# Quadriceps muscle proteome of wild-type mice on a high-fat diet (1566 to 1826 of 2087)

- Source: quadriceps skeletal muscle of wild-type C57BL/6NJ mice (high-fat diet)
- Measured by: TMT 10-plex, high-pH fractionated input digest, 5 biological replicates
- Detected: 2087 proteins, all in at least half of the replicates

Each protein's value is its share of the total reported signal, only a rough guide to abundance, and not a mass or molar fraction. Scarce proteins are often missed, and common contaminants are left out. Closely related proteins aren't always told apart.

Gene	Accession	Description	Share (ppm)
Dcaf6	Q9DC22	DDB1- and CUL4-associated factor 6	38
Creld1	Q91XD7	Protein disulfide isomerase Creld1	38
Eif4g3	A0A0N4SVL0	Eukaryotic translation initiation factor 4 gamma 3	38
Ctnnb1	Q02248	Catenin beta-1	38
H3c1	P68433	Histone H3.1	38
Hnrnpul2	Q00PI9	Heterogeneous nuclear ribonucleoprotein U-like protein 2	38
Rps24	P62849	Small ribosomal subunit protein eS24	38
Khk	A0A0J9YUK6	Ketohexokinase	38
Lrrc47	Q505F5	Leucine-rich repeat-containing protein 47	38
Tbc1d24	Q3UUG6	TBC1 domain family member 24	38
Mff	Q6PCP5	Mitochondrial fission factor	38
Ccdc90b	Q8C3X2	Coiled-coil domain-containing protein 90B, mitochondrial	38
Gstm4	Q8R5I6	Glutathione S-transferase Mu 4	38
Pnpo	Q91XF0	Pyridoxine-5'-phosphate oxidase	38
Lmo7	E9PYI7	LIM domain only 7	38
Ablim2	E9Q4K0	Actin-binding LIM protein 2	38
Limch1	A0A571BG24	LIM and calponin homology domains-containing protein 1	37
Mipep	A0A286YDC5	Mitochondrial intermediate peptidase	37
Cox7a2	P48771	Cytochrome c oxidase subunit 7A2, mitochondrial	37
Clasp2	E9Q8N5	CLIP-associating protein 2	37
Cert1	Q9EQG9	Ceramide transfer protein	37
Mylk	Q6PDN3	Myosin light chain kinase, smooth muscle	37
Optn	Q8K3K8	Optineurin	37
Pip4k2b	Q80XI4	Phosphatidylinositol 5-phosphate 4-kinase type-2 beta	37
Ube2o	Q6ZPJ3	(E3-independent) E2 ubiquitin-conjugating enzyme UBE2O	37
Nap1l1	Q8BSH9	Nucleosome assembly protein 1-like 1	37
Pak2	Q8CIN4	Serine/threonine-protein kinase PAK 2	37
Lamtor2	D3YTS4	Ragulator complex protein LAMTOR2	37
Ubxn1	A0A498WFS2	UBX domain-containing protein 1	37
Fus	G3UXT7	RNA-binding protein FUS	37
Atxn2l	Q7TQH0	Ataxin-2-like protein	37
H2aj	Q8R1M2	Histone H2A.J	37
Ap2m1	P84091	AP-2 complex subunit mu	37
Igkv3-4	P01665	Ig kappa chain V-III region PC 7043	37
Brox	Q8K2Q7	BRO1 domain-containing protein BROX	36
Hacd3	Q8K2C9	Very-long-chain (3R)-3-hydroxyacyl-CoA dehydratase 3	36
Abcc1	O35379	Multidrug resistance-associated protein 1	36
Bnip3	O55003	BCL2/adenovirus E1B 19 kDa protein-interacting protein 3	36
Gcat	O88986	2-amino-3-ketobutyrate coenzyme A ligase, mitochondrial	36
Copg1	Q9QZE5	Coatomer subunit gamma-1	36
Iba57	Q8CAK1	Iron-sulfur cluster assembly factor IBA57, mitochondrial	36
Pygb	Q8CI94	Glycogen phosphorylase, brain form	36
Acad8	D3YTT4	Isobutyryl-CoA dehydrogenase, mitochondrial	36
Arih1	H9KV21	RBR-type E3 ubiquitin transferase	36
Eif4e3	Q9DBB5	Eukaryotic translation initiation factor 4E type 3	36
Mapk8ip3	E9Q6E0	C-Jun-amino-terminal kinase-interacting protein 3	35
Comp	Q9R0G6	Cartilage oligomeric matrix protein	35
Sec23ip	Q6NZC7	SEC23-interacting protein	35
Rcn2	Q8BP92	Reticulocalbin-2	35
Hnrnpf	Q9Z2X1	Heterogeneous nuclear ribonucleoprotein F	35
Ndufv3	Q3U422	NADH dehydrogenase [ubiquinone] flavoprotein 3, mitochondrial	35
Smtnl1	Q99LM3	Smoothelin-like protein 1	35
Mtdh	Q80WJ7	Protein LYRIC	35
Tnmd	Q9EP64	Tenomodulin	35
Ca1	P13634	Carbonic anhydrase 1	34
Irgm1	Q60766	Immunity-related GTPase family M protein 1	34
Hnrnph2	P70333	Heterogeneous nuclear ribonucleoprotein H2	34
Them6	Q80ZW2	Protein THEM6	34
Anxa3	O35639	Annexin A3	34
Man2a2	Q8BRK9	Alpha-mannosidase 2x	34
Rexo2	Q9D8S4	Oligoribonuclease, mitochondrial	34
Perm1	Q149B8	PGC-1 and ERR-induced regulator in muscle protein 1	34
C2cd2	E9Q3C1	C2 domain-containing protein 2	34
Rps27l	Q6ZWY3	Small ribosomal subunit protein eS27-like	34
Akap6	E9Q9K8	A kinase (PRKA) anchor protein 6	34
Caprin1	Q60865	Caprin-1	34
Ppox	A0A0A6YX50	Protoporphyrinogen oxidase	34
Ptgr3	Q8BGC4	Prostaglandin reductase-3	34
BC048507	Q80ZS7	Dynein light chain	34
Srp14	A2AUM6	Signal recognition particle 14 kDa protein	34
Lancl1	O89112	Glutathione S-transferase LANCL1	33
Lars1	Q8BMJ2	Leucine--tRNA ligase, cytoplasmic	33
Ddx39b	Q9Z1N5	Spliceosome RNA helicase Ddx39b	33
Ociad1	A0A0J9YUB6	OCIA domain-containing protein 1	33
Prkar2b	P31324	cAMP-dependent protein kinase type II-beta regulatory subunit	33
Fetub	Q6YJU1	Fetuin-B	33
Cd38	P56528	ADP-ribosyl cyclase/cyclic ADP-ribose hydrolase 1	33
Nefh	P19246	Neurofilament heavy polypeptide	33
Ppp2ca	P63330	Serine/threonine-protein phosphatase 2A catalytic subunit alpha isoform	33
Rbm39	E9Q8F0	RNA-binding protein 39	33
Mrps35	Q8BJZ4	Small ribosomal subunit protein mS35	33
Dhrs7b	Q99J47	Dehydrogenase/reductase SDR family member 7B	33
Zc3h15	Q3TIV5	Zinc finger CCCH domain-containing protein 15	32
Ap2b1	H3BIY9	AP complex subunit beta	32
Ppp3cb	E0CZ78	Serine/threonine-protein phosphatase	32
LOC636126	A0A0G2JGN3	Immunoglobulin heavy variable 1-78	32
Tomm40	Q9QYA2	Mitochondrial import receptor subunit TOM40 homolog	32
Mesd	Q9ERE7	LRP chaperone MESD	32
Tpp1	O89023	Tripeptidyl-peptidase 1	32
Nptn	H3BIX4	Neuroplastin	32
Tmem38b	Q9DAV9	Trimeric intracellular cation channel type B	32
Gna11	P21278	Guanine nucleotide-binding protein subunit alpha-11	32
Plin1	Q8CGN5	Perilipin-1	32
Nmnat3	Q99JR6	Nicotinamide/nicotinic acid mononucleotide adenylyltransferase 3	31
Sec24b	Q80ZX0	Sec24-related gene family, member B (S. cerevisiae)	31
Itgb1bp2	Q9R000	Integrin beta-1-binding protein 2	31
Atp6v1h	Q8BVE3	V-type proton ATPase subunit H	31
Gcn1	E9PVA8	Stalled ribosome sensor GCN1	31
F13a1	Q8BH61	Coagulation factor XIII A chain	31
Aldh5a1	Q8BWF0	Succinate-semialdehyde dehydrogenase, mitochondrial	31
Gsn	P13020	Gelsolin	31
Actg1	F8WGM8	Actin, cytoplasmic 2	31
Arpc1a	Q9R0Q6	Actin-related protein 2/3 complex subunit 1A	31
Ufl1	Q8CCJ3	E3 UFM1-protein ligase 1	31
Oxsm	Q9D404	3-oxoacyl-[acyl-carrier-protein] synthase, mitochondrial	31
Ddx3x	Q62167	ATP-dependent RNA helicase DDX3X	31
Atp1b2	P14231	Sodium/potassium-transporting ATPase subunit beta-2	31
Tubb3	Q9ERD7	Tubulin beta-3 chain	31
Mme	Q61391	Neprilysin	31
Mrpl19	Q9D338	Large ribosomal subunit protein bL19m	30
Angptl7	Q8R1Q3	Angiopoietin-related protein 7	30
Nono	Q99K48	Non-POU domain-containing octamer-binding protein	30
Ccdc127	E0CYX9	Coiled-coil domain-containing protein 127	30
Cobl	G3UZ73	Protein cordon-bleu	30
Nadk2	Q8C5H8	NAD kinase 2, mitochondrial	30
Rwdd1	Q9CQK7	RWD domain-containing protein 1	30
Asb2	Q8K0L0	Ankyrin repeat and SOCS box protein 2	30
Msra	A0A1B0GT40	Mitochondrial peptide methionine sulfoxide reductase	30
Atpif1	E9PV44	ATPase inhibitory factor 1	30
Mt-Cyb	P00158	Cytochrome b	30
Pmm2	Q9Z2M7	Phosphomannomutase 2	30
Mustn1	Q99JI1	Musculoskeletal embryonic nuclear protein 1	29
Bag6	A0A1B0GX81	Large proline-rich protein BAG6	29
Jpt1	P97825	Jupiter microtubule associated homolog 1	29
Osbpl6	F8WIZ7	Oxysterol-binding protein	29
Acsl6	Q5F2C5	Long-chain-fatty-acid--CoA ligase 6	29
Pcbp2	Q61990	Poly(rC)-binding protein 2	29
Abcc4	E9Q467	ATP-binding cassette, sub-family C (CFTR/MRP), member 4	29
Snrpb	A0A0G2JGN4	Small nuclear ribonucleoprotein-associated protein B	29
Cav3	P51637	Caveolin-3	29
Fscn1	Q61553	Fascin	29
Nbdy	A0A0N4SUI7	Negative regulator of P-body association	29
Reep1	A0A1D5RLF1	Receptor expression-enhancing protein	29
Ppp6c	Q9CQR6	Serine/threonine-protein phosphatase 6 catalytic subunit	29
Blk	P16277	Tyrosine-protein kinase Blk	29
Abhd16a	Q9Z1Q2	Phosphatidylserine lipase ABHD16A	28
Gcsh	Q91WK5	Glycine cleavage system H protein, mitochondrial	28
Dhx9	E9QNN1	ATP-dependent RNA helicase A	28
Vamp3	P63024	Vesicle-associated membrane protein 3	28
Tmcc1	F8WJ98	Transmembrane and coiled-coil domains protein 1	28
Ipo7	Q9EPL8	Importin-7	28
Rfk	Q8CFV9	Riboflavin kinase	28
Tars2	Q3UQ84	Threonine--tRNA ligase, mitochondrial	28
Slc16a3	P57787	Monocarboxylate transporter 4	28
Arpp19	E9Q827	cAMP-regulated phosphoprotein 19	28
Abhd5	Q9DBL9	1-acylglycerol-3-phosphate O-acyltransferase ABHD5	28
Qrsl1	Q9CZN8	Glutamyl-tRNA(Gln) amidotransferase subunit A, mitochondrial	28
Smtn	D3YVS1	Smoothelin	28
Snx12	Q3TGS7	Sorting nexin-12	28
Cdc123	Q8CII2	Translation initiation factor eIF2 assembly protein	28
Gmps	Q3THK7	GMP synthase [glutamine-hydrolyzing]	28
Atp6v1e1	P50518	V-type proton ATPase subunit E 1	28
Tinagl1	Q99JR5	Tubulointerstitial nephritis antigen-like	28
Srp72	E9Q740	Signal recognition particle subunit SRP72	28
Afg1l	E9Q4K2	AFG1-like ATPase	27
Nudt13	Q8JZU0	NAD(P)H pyrophosphatase NUDT13, mitochondrial	27
Pcnt	F8VPV0	Pericentrin	27
Blvra	Q9CY64	Biliverdin reductase A	27
Map2k2	Q91YS7	Dual-specificity mitogen-activated protein kinase kinase 2	27
Tollip	Q9QZ06	Toll-interacting protein	27
Chmp3	A0A0N4SVS3	Charged multivesicular body protein 3	27
Synj2bp	Q9D6K5	Synaptojanin-2-binding protein	27
Hist1h2bp	Q8CGP2	Histone H2B type 1-P	27
Triobp	G5E8W1	TRIO and F-actin-binding protein	27
Cttn	Q60598	Src substrate cortactin	27
Eif3c	Q8R1B4	Eukaryotic translation initiation factor 3 subunit C	27
Pfdn1	Q9CQF7	Prefoldin 1	26
Actr10	Q9QZB7	Actin-related protein 10	26
Saraf	Q8R3Q0	Store-operated calcium entry-associated regulatory factor	26
Lrp1	A0A0R4J0I9	Prolow-density lipoprotein receptor-related protein 1	26
Cd5l	Q9QWK4	CD5 antigen-like	26
Vps36	Q91XD6	Vacuolar protein-sorting-associated protein 36	26
Ighv1-42	A0A075B5V6	Immunoglobulin heavy variable V1-42	26
Nomo1	Q6GQT9	BOS complex subunit NOMO1	26
Lpl	P11152	Lipoprotein lipase	26
Sypl	D6RFU9	Synaptophysin-like protein	26
Myof	A0A286YDF5	Myoferlin	26
Myorg	Q69ZQ1	Myogenesis-regulating glycosidase	26
Atp5f1a	Q03265	ATP synthase F(1) complex subunit alpha, mitochondrial	26
Dis3l2	Q8CI75	DIS3-like exonuclease 2	26
Tpd52l2	A2AUD5	Tumor protein D54	26
Ssb	F6SXM5	Lupus La protein homolog	26
Sqstm1	Q64337	Sequestosome-1	25
Ppih	Q9D868	Peptidyl-prolyl cis-trans isomerase H	25
Tsn	Q62348	Translin	25
Ehd1	Q9WVK4	EH domain-containing protein 1	25
Mapre2	D3YYK8	Microtubule-associated protein RP/EB family member 2	25
S100a6	P14069	Protein S100-A6	25
Sec31a	Q3UPL0	Protein transport protein Sec31A	25
Tecr	Q9CY27	Very-long-chain enoyl-CoA reductase	25
Nfic	A0A1Y7VK55	Nuclear factor 1	25
Adprhl1	Q8BGK2	Inactive ADP-ribosyltransferase ARH2	25
Atl3	Q91YH5	Atlastin-3	25
Eif5b	Q05D44	Eukaryotic translation initiation factor 5B	25
Ubxn6	Q99PL6	UBX domain-containing protein 6	25
Vps25	Q9CQ80	Vacuolar protein-sorting-associated protein 25	24
Tor1b	Q9ER41	Torsin-1B	24
Dkc1	Q9ESX5	H/ACA ribonucleoprotein complex subunit DKC1	24
Preb	D3Z3S1	Prolactin regulatory element-binding protein	24
Ugdh	O70475	UDP-glucose 6-dehydrogenase	24
Psme2	P97372	Proteasome activator complex subunit 2	24
Sgcg	P82348	Gamma-sarcoglycan	24
Pmpcb	Q9CXT8	Mitochondrial-processing peptidase subunit beta	24
Ptpmt1	Q66GT5	Phosphatidylglycerophosphatase and protein-tyrosine phosphatase 1	24
Hdlbp	Q8VDJ3	Vigilin	24
Art1	Q60935	GPI-linked NAD(P)(+)--arginine ADP-ribosyltransferase 1	24
Ndufaf3	Q9JKL4	NADH dehydrogenase [ubiquinone] 1 alpha subcomplex assembly factor 3	24
Klc1	Q5UE59	Kinesin light chain 1	24
Ighv1-74	A0A075B5Y1	Immunoglobulin heavy variable V1-74	24
Pnp	Q543K9	Purine nucleoside phosphorylase	24
Scrn2	Q8VCA8	Secernin-2	23
Lama3	Q61789	Laminin subunit alpha-3	23
Dpp9	Q8BVG4	Dipeptidyl peptidase 9	23
Qki	Q9QYS9	KH domain-containing RNA-binding protein QKI	23
Cul3	E9Q4T8	Cullin-3	23
Txndc12	Q9CQU0	Thioredoxin domain-containing protein 12	23
Vwa1	Q8R2Z5	von Willebrand factor A domain-containing protein 1	23
Timm9	Q9WV98	Mitochondrial import inner membrane translocase subunit Tim9	23
Dffa	O54786	DNA fragmentation factor subunit alpha	23
Hmox2	D3YX62	Heme oxygenase 2	23
Pepd	Q11136	Xaa-Pro dipeptidase	23
Tmem143	A0A1B0GT63	Transmembrane protein 143	23
Arhgdib	Q61599	Rho GDP-dissociation inhibitor 2	23
F2	H7BX99	Prothrombin	23
Rps28	G3UYV7	40S ribosomal protein S28	22
Itga4	Q00651	Integrin alpha-4	22
Gpam	Q61586	Glycerol-3-phosphate acyltransferase 1, mitochondrial	22
Nlrx1	Q3TL44	NLR family member X1	22
Usp47	A0A1L1SV73	Ubiquitin carboxyl-terminal hydrolase 47	22
Lyrm7	Q9DA03	Complex III assembly factor LYRM7	22
Ssr3	Q9DCF9	Translocon-associated protein subunit gamma	22
Nmt1	O70310	Glycylpeptide N-tetradecanoyltransferase 1	22
G6pdx	Q00612	Glucose-6-phosphate 1-dehydrogenase X	22
Rpl36	P47964	Large ribosomal subunit protein eL36	22
H6pd	Q8CFX1	GDH/6PGL endoplasmic bifunctional protein	22
Exosc5	A0A0U1RPC2	Exosome complex component RRP46	22
Ago2	Q8CJG0	Protein argonaute-2	22
H2ac21	Q64522	Histone H2A type 2-B	22
Hspa2	P17156	Heat shock-related 70 kDa protein 2	22
Sdcbp	H3BLG5	Syntenin-1	22
Ptrhd1	D3Z4S3	Putative peptidyl-tRNA hydrolase PTRHD1	21
Nfu1	Q9QZ23	NFU1 iron-sulfur cluster scaffold homolog, mitochondrial	21
Dcun1d2	Q8BZJ7	DCN1-like protein 2	21
Tmod3	Q9JHJ0	Tropomodulin-3	21
Bclaf1	Q8K019	Bcl-2-associated transcription factor 1	21
Fermt2	Q8CIB5	Fermitin family homolog 2	21
Pkia	P63248	cAMP-dependent protein kinase inhibitor alpha	21
Lrrfip1	A0A087WSF5	Leucine-rich repeat flightless-interacting protein 1	21
Amy1	P00687	Alpha-amylase 1	21
Itgb1	P09055	Integrin beta-1	21
Eftud2	G3UZ34	116 kDa U5 small nuclear ribonucleoprotein component	21
Clu	Q06890	Clusterin	21
Gng5	Q80SZ7	Guanine nucleotide-binding protein G(I)/G(S)/G(O) subunit gamma-5	21
Pakap	F7AA26	Paralemmin A kinase anchor protein	20
Napg	Q9CWZ7	Gamma-soluble NSF attachment protein	20
H1-1	P43275	Histone H1.1	20
Myl10	E9QNY3	Myosin regulatory light chain 10	20
Cbfb	Q08024	Core-binding factor subunit beta	20
Uap1l1	Q3TW96	UDP-N-acetylhexosamine pyrophosphorylase-like protein 1	20
Cand1	Q6ZQ38	Cullin-associated NEDD8-dissociated protein 1	20
Clcn1	Q64347	Chloride channel protein 1	20